Glycine max ATP synthase subunit alpha, mitochondrial (ATPA) [Q01915]

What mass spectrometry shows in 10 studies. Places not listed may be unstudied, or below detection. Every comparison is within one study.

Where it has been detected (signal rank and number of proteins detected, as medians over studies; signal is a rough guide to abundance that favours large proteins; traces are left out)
- leaf	rank 10 of 1800 (4 studies, 5 to 180)
- root	rank 31 of 5500 (1 study)
- radicle	rank 25 of 3100 (1 study)
- tofu	rank 130 of 1300 (1 study)
- alternative protein food	rank 270 of 4300 (1 study)
- miso (microbial community with Glycine max)	rank 150 of 1200 (1 study)
- tempeh (microbial community with Glycine max)	rank 160 of 1100 (1 study)
- seed	rank 290 of 3500 (1 study)
- leaf (Glycine max with Tetranychus urticae)	rank 190 of 840 (1 study)

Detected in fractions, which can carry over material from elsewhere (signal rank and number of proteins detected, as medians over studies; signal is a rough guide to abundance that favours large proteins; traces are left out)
- root nodule, mitochondria	rank 2 of 2600 (1 study)